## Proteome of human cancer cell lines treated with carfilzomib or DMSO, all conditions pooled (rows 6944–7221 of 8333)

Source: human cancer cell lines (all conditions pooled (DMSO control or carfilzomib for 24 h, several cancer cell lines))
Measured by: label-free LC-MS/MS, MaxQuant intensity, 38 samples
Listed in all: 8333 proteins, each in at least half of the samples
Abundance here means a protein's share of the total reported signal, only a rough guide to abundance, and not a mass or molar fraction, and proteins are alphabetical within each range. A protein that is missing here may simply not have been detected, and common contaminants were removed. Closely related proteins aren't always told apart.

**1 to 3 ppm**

| gene name | name |
| --- | --- |
| ABCD4 | Lysosomal cobalamin transporter ABCD4 |
| ABCG1 | ATP-binding cassette sub-family G member 1 |
| ABLIM3 | Actin-binding LIM protein 3 |
| ABTB1 | Ankyrin repeat and BTB/POZ domain-containing protein 1 |
| ACACB | Acetyl-CoA carboxylase 2 |
| AGPAT4 | 1-acyl-sn-glycerol-3-phosphate acyltransferase delta |
| ALDH3B1 | Aldehyde dehydrogenase family 3 member B1 |
| ALKBH6 | Probable RNA/DNA demethylase ALKBH6 |
| ALS2CL | ALS2 C-terminal-like protein |
| AMOTL2 | Angiomotin-like protein 2 |
| ANKRD22 | Ankyrin repeat domain-containing protein 22 |
| ANXA9 | Annexin A9 |
| AP1M2 | AP-1 complex subunit mu-2 |
| APBA3 | Amyloid-beta A4 precursor protein-binding family A member 3 |
| ARG1 | Arginase-1 |
| ARHGAP11A | Rho GTPase-activating protein 11A |
| ARHGAP42 | Rho GTPase-activating protein 42 |
| ARL6 | ADP-ribosylation factor-like protein 6 |
| ARL6IP6 | ADP-ribosylation factor-like protein 6-interacting protein 6 |
| ARSB | Arylsulfatase B |
| ARSK | Arylsulfatase K |
| ASRGL1 | Isoaspartyl peptidase/L-asparaginase |
| ATG4A | Cysteine protease ATG4A |
| ATP1A3 | Sodium/potassium-transporting ATPase subunit alpha-3 |
| B3GALNT2 | UDP-GalNAc:beta-1,3-N-acetylgalactosaminyltransferase 2 |
| B4GALT5 | Beta-1,4-galactosyltransferase 5 |
| BLK | Tyrosine-protein kinase Blk |
| BNIP3L | BCL2/adenovirus E1B 19 kDa protein-interacting protein 3-like |
| BTBD2 | BTB/POZ domain-containing protein 2 |
| BTD | Biotinidase |
| BTN3A3 | Butyrophilin subfamily 3 member A3 |
| C19orf25 | UPF0449 protein C19orf25 |
| C1orf198 | Uncharacterized protein C1orf198 |
| C2orf69 | Mitochondrial protein C2orf69 |
| C2orf72 | Uncharacterized protein C2orf72 |
| C2orf76 | UPF0538 protein C2orf76 |
| C6orf120 | UPF0669 protein C6orf120 |
| CACUL1 | CDK2-associated and cullin domain-containing protein 1 |
| CADM4 | Cell adhesion molecule 4 |
| CAPRIN2 | Caprin-2 |
| CCDC117 | Coiled-coil domain-containing protein 117 |
| CCDC174 | Coiled-coil domain-containing protein 174 |
| CCDC32 | Coiled-coil domain-containing protein 32 |
| CCDC77 | Coiled-coil domain-containing protein 77 |
| CDC42EP1 | Cdc42 effector protein 1 |
| CDH17 | Cadherin-17 |
| CDH3 | Cadherin-3 |
| CDK11A | Cyclin-dependent kinase 11A |
| CDK16 | Cyclin-dependent kinase 16 |
| CDKN1B | Cyclin-dependent kinase inhibitor 1B |
| CEP41 | Centrosomal protein of 41 kDa |
| CLOCK | Circadian locomoter output cycles protein kaput |
| CMIP | C-Maf-inducing protein |
| CMTM7 | CKLF-like MARVEL transmembrane domain-containing protein 7 |
| CNPY4 | Protein canopy homolog 4 |
| COPRS | Coordinator of PRMT5 and differentiation stimulator |
| CRACD | Capping protein-inhibiting regulator of actin dynamics |
| CRACR2A | EF-hand calcium-binding domain-containing protein 4B |
| CRAMP1 | Protein cramped-like |
| CRYBG2 | Crystallin beta-gamma domain containing 2 |
| CSGALNACT2 | Chondroitin sulfate N-acetylgalactosaminyltransferase 2 |
| CSPG4 | Chondroitin sulfate proteoglycan 4 |
| CYLD | Ubiquitin carboxyl-terminal hydrolase CYLD |
| CYP1B1 | Cytochrome P450 1B1 |
| CYP4F3 | Cytochrome P450 4F3 |
| DAAM1 | Disheveled-associated activator of morphogenesis 1 |
| DDX3Y | ATP-dependent RNA helicase DDX3Y |
| DDX60L | Probable ATP-dependent RNA helicase DDX60-like |
| DERL3 | Derlin-3 |
| DIPK1A | Divergent protein kinase domain 1A |
| DNA2 | DNA replication ATP-dependent helicase/nuclease DNA2 |
| DPF3 | Zinc finger protein DPF3 |
| EFCAB14 | EF-hand calcium-binding domain-containing protein 14 |
| EFHD1 | EF-hand domain-containing protein D1 |
| ENTR1 | Endosome-associated-trafficking regulator 1 |
| EPHX2 | Bifunctional epoxide hydrolase 2 |
| ERRFI1 | ERBB receptor feedback inhibitor 1 |
| ETS1 | Protein C-ets-1 |
| ETV6 | Transcription factor ETV6 |
| FAIM | Fas apoptotic inhibitory molecule 1 |
| FAM171B | Protein FAM171B |
| FAM234B | Protein FAM234B |
| FBLIM1 | Filamin-binding LIM protein 1 |
| FBLN1 | Fibulin-1 |
| FBXL19 | F-box/LRR-repeat protein 19 |
| FBXO33 | F-box only protein 33 |
| FBXO42 | F-box only protein 42 |
| FBXW8 | F-box/WD repeat-containing protein 8 |
| FERRY3 | Ferry endosomal RAB5 effector complex subunit 3 |
| FKBP7 | Peptidyl-prolyl cis-trans isomerase FKBP7 |
| FOXJ2 | Forkhead box protein J2 |
| FOXJ3 | Forkhead box protein J3 |
| FUT11 | GDP-fucose protein O-fucosyltransferase 4 |
| FZD7 | Frizzled-7 |
| G2E3 | G2/M phase-specific E3 ubiquitin-protein ligase |
| GAP43 | Neuromodulin |
| GAS6 | Growth arrest-specific protein 6 |
| GATC | Glutamyl-tRNA(Gln) amidotransferase subunit C, mitochondrial |
| GGT7 | Glutathione hydrolase 7 |
| GLCCI1 | Glucocorticoid-induced transcript 1 protein |
| GLIPR2 | Golgi-associated plant pathogenesis-related protein 1 |
| GLMP | Glycosylated lysosomal membrane protein |
| GNPTAB | N-acetylglucosamine-1-phosphotransferase subunits alpha/beta |
| GNPTG | N-acetylglucosamine-1-phosphotransferase subunit gamma |
| GPBP1 | Vasculin |
| GRAMD4 | GRAM domain-containing protein 4 |
| GTPBP2 | GTP-binding protein 2 |
| GTPBP8 | GTP-binding protein 8 |
| HAUS8 | HAUS augmin-like complex subunit 8 |
| HSCB | Iron-sulfur cluster co-chaperone protein HscB |
| HSH2D | Hematopoietic SH2 domain-containing protein |
| HSPA1L | Heat shock 70 kDa protein 1-like |
| HYI | Putative hydroxypyruvate isomerase |
| IFIT3 | Interferon-induced protein with tetratricopeptide repeats 3 |
| IFT56 | Intraflagellar transport protein 56 |
| IFT74 | Intraflagellar transport protein 74 homolog |
| IGSF22 | Immunoglobulin superfamily member 22 |
| INO80C | INO80 complex subunit C |
| INTS6L | Integrator complex subunit 6-like |
| IQSEC2 | IQ motif and SEC7 domain-containing protein 2 |
| ITGA1 | Integrin alpha-1 |
| JUN | Transcription factor Jun |
| KBTBD8 | Kelch repeat and BTB domain-containing protein 8 |
| KCNMA1 | Calcium-activated potassium channel subunit alpha-1 |
| KLHL18 | Kelch-like protein 18 |
| KLHL4 | Kelch-like protein 4 |
| KMO | Kynurenine 3-monooxygenase |
| LIAT1 | Protein LIAT1 |
| LMTK2 | Serine/threonine-protein kinase LMTK2 |
| LPL | Lipoprotein lipase |
| LRATD2 | Protein LRATD2 |
| LRRC1 | Leucine-rich repeat-containing protein 1 |
| LRRC42 | Leucine-rich repeat-containing protein 42 |
| LRRC8E | Volume-regulated anion channel subunit LRRC8E |
| MAD2L1BP | MAD2L1-binding protein |
| MAP3K5 | Mitogen-activated protein kinase kinase kinase 5 |
| MAP4K3 | Mitogen-activated protein kinase kinase kinase kinase 3 |
| MCUB | Calcium uniporter regulatory subunit MCUb, mitochondrial |
| MED22 | Mediator of RNA polymerase II transcription subunit 22 |
| MEIOC | Meiosis-specific coiled-coil domain-containing protein MEIOC |
| METTL9 | Protein-L-histidine N-pros-methyltransferase |
| MEX3A | RNA-binding protein MEX3A |
| MFSD3 | Major facilitator superfamily domain-containing protein 3 |
| MGAT5 | Alpha-1,6-mannosylglycoprotein 6-beta-N-acetylglucosaminyltransferase A |
| MICALL2 | MICAL-like protein 2 |
| MID1 | E3 ubiquitin-protein ligase Midline-1 |
| MX2 | Interferon-induced GTP-binding protein Mx2 |
| MXRA8 | Matrix remodeling-associated protein 8 |
| MYC | Myc proto-oncogene protein |
| NECTIN1 | Nectin-1 |
| NOTCH3 | Neurogenic locus notch homolog protein 3 |
| NPRL2 | GATOR1 complex protein NPRL2 |
| NRGN | Neurogranin |
| NUDT3 | Diphosphoinositol polyphosphate phosphohydrolase 1 |
| NUDT6 | Nucleoside diphosphate-linked moiety X motif 6 |
| ODF2 | Outer dense fiber protein 2 |
| OSBPL7 | Oxysterol-binding protein-related protein 7 |
| P2RX4 | P2X purinoceptor 4 |
| P4HTM | Transmembrane prolyl 4-hydroxylase |
| PACS2 | Phosphofurin acidic cluster sorting protein 2 |
| PAGR1 | PAXIP1-associated glutamate-rich protein 1 |
| PCDH7 | Protocadherin-7 |
| PCMTD1 | Protein-L-isoaspartate O-methyltransferase domain-containing protein 1 |
| PDE7A | High affinity 3',5'-cyclic-AMP phosphodiesterase 7A |
| PGM5 | Phosphoglucomutase-like protein 5 |
| PHF19 | PHD finger protein 19 |
| PHLDB3 | Pleckstrin homology-like domain family B member 3 |
| PLD1 | Phospholipase D1 |
| PLEKHA1 | Pleckstrin homology domain-containing family A member 1 |
| PLEKHM1 | Pleckstrin homology domain-containing family M member 1 |
| PLEKHM2 | Pleckstrin homology domain-containing family M member 2 |
| PLIN4 | Perilipin-4 |
| PLTP | Phospholipid transfer protein |
| PNMA8A | Paraneoplastic antigen-like protein 8A |
| POLK | DNA polymerase kappa |
| PPM1D | Protein phosphatase 1D |
| PPM1H | Protein phosphatase 1H |
| PPP2R4 | Serine/threonine-protein phosphatase 2A activator |
| PPP2R5B | Serine/threonine-protein phosphatase 2A 56 kDa regulatory subunit beta isoform |
| PPP4R3C | Protein PPP4R3C |
| PRKD3 | Serine/threonine-protein kinase D3 |
| PSRC1 | Proline/serine-rich coiled-coil protein 1 |
| PTPRS | Receptor-type tyrosine-protein phosphatase S |
| PTTG1/PTTG2 | Securin |
| PYGO2 | Pygopus homolog 2 |
| RAB11A | Ras-related protein Rab-11A |
| RAB3IP | Rab-3A-interacting protein |
| RASSF4 | Ras association domain-containing protein 4 |
| RC3H1 | Roquin-1 |
| RFWD3 | E3 ubiquitin-protein ligase RFWD3 |
| RFXANK | DNA-binding protein RFXANK |
| RHBDF2 | Inactive rhomboid protein 2 |
| RIC1 | Guanine nucleotide exchange factor subunit RIC1 |
| RIGI | Antiviral innate immune response receptor RIG-I |
| RMDN2 | Regulator of microtubule dynamics protein 2 |
| RMI1 | RecQ-mediated genome instability protein 1 |
| RNF220 | E3 ubiquitin-protein ligase RNF220 |
| RNF26 | E3 ubiquitin-protein ligase RNF26 |
| RTEL1 | Regulator of telomere elongation helicase 1 |
| RUNDC1 | RUN domain-containing protein 1 |
| RWDD4 | RWD domain-containing protein 4 |
| SAMD9L | Sterile alpha motif domain-containing protein 9-like |
| SARG | Specifically androgen-regulated gene protein |
| SEC14L4 | SEC14-like protein 4 |
| SEC61A2 | Protein transport protein Sec61 subunit alpha isoform 2 |
| SECISBP2L | Selenocysteine insertion sequence-binding protein 2-like |
| SEL1L3 | Protein sel-1 homolog 3 |
| SEMA3B | Semaphorin-3B |
| SFMBT1 | Scm-like with four MBT domains protein 1 |
| SH2D3C | SH2 domain-containing protein 3C |
| SH3BGRL2 | SH3 domain-binding glutamic acid-rich-like protein 2 |
| SH3BP2 | SH3 domain-binding protein 2 |
| SH3D19 | SH3 domain-containing protein 19 |
| SIK3 | Serine/threonine-protein kinase SIK3 |
| SLC16A7 | Monocarboxylate transporter 2 |
| SLC2A8 | Solute carrier family 2, facilitated glucose transporter member 8 |
| SLC35B3 | Adenosine 3'-phospho 5'-phosphosulfate transporter 2 |
| SLC35C2 | Solute carrier family 35 member C2 |
| SLC35D1 | Nucleotide sugar transporter SLC35D1 |
| SLC35D2 | Nucleotide sugar transporter SLC35D2 |
| SLC66A3 | Solute carrier family 66 member 3 |
| SLC6A9 | Sodium- and chloride-dependent glycine transporter 1 |
| SLC7A6OS | Probable RNA polymerase II nuclear localization protein SLC7A6OS |
| SLC9B2 | Sodium/hydrogen exchanger 9B2 |
| SLFN13 | Schlafen family member 13 |
| SLITRK6 | SLIT and NTRK-like protein 6 |
| SMIM1 | Small integral membrane protein 1 |
| SPHK1 | Sphingosine kinase 1 |
| SPIRE1 | Protein spire homolog 1 |
| SPTLC3 | Serine palmitoyltransferase 3 |
| ST3GAL1 | CMP-N-acetylneuraminate-beta-galactosamide-alpha-2,3-sialyltransferase 1 |
| STAG3 | Cohesin subunit SA-3 |
| STAMBPL1 | AMSH-like protease |
| STARD3 | StAR-related lipid transfer protein 3 |
| STARD3NL | STARD3 N-terminal-like protein |
| STYX | Serine/threonine/tyrosine-interacting protein |
| SUCO | SUN domain-containing ossification factor |
| SUPT3H | Transcription initiation protein SPT3 homolog |
| SYTL4 | Synaptotagmin-like protein 4 |
| TARS3 | Threonine--tRNA ligase 2, cytoplasmic |
| TBC1D14 | TBC1 domain family member 14 |
| TBC1D20 | TBC1 domain family member 20 |
| TBC1D22B | TBC1 domain family member 22B |
| TENT2 | Poly(A) RNA polymerase GLD2 |
| TGFBR1 | TGF-beta receptor type-1 |
| TLE5 | TLE family member 5 |
| TMEM243 | Transmembrane protein 243 |
| TMEM35B | Transmembrane protein 35B |
| TNFRSF1A | Tumor necrosis factor receptor superfamily member 1A |
| TOPORS | E3 ubiquitin-protein ligase Topors |
| TPCN2 | Two pore channel protein 2 |
| TRIM6 | Tripartite motif-containing protein 6 |
| TTC28 | Tetratricopeptide repeat protein 28 |
| TYW3 | tRNA wybutosine-synthesizing protein 3 homolog |
| UBE2F | NEDD8-conjugating enzyme UBE2F |
| UBN2 | Ubinuclein-2 |
| UNC13B | Protein unc-13 homolog B |
| UQCC6 | Ubiquinol-cytochrome c reductase complex assembly factor 6 |
| USP25 | Ubiquitin carboxyl-terminal hydrolase 25 |
| USP32 | Ubiquitin carboxyl-terminal hydrolase 32 |
| USP33 | Ubiquitin carboxyl-terminal hydrolase 33 |
| UXT | Protein UXT |
| VAMP2 | Vesicle-associated membrane protein 2 |
| VANGL1 | Vang-like protein 1 |
| WDSUB1 | WD repeat, SAM and U-box domain-containing protein 1 |
| XPA | DNA repair protein complementing XP-A cells |
| YBEY | Endoribonuclease YbeY |
| ZBTB33 | Transcriptional regulator Kaiso |
| ZBTB43 | Zinc finger and BTB domain-containing protein 43 |
| ZBTB7B | Zinc finger and BTB domain-containing protein 7B |
| ZDHHC24 | Probable palmitoyltransferase ZDHHC24 |
| ZDHHC4 | Palmitoyltransferase ZDHHC4 |
| ZFYVE21 | Zinc finger FYVE domain-containing protein 21 |
| ZNF185 | Zinc finger protein 185 |
| ZNF354A/ZNF354B | Zinc finger protein 354A |
| ZNF444 | Zinc finger protein 444 |
| ZNF672 | Zinc finger protein 672 |
| ZNF706 | Zinc finger protein 706 |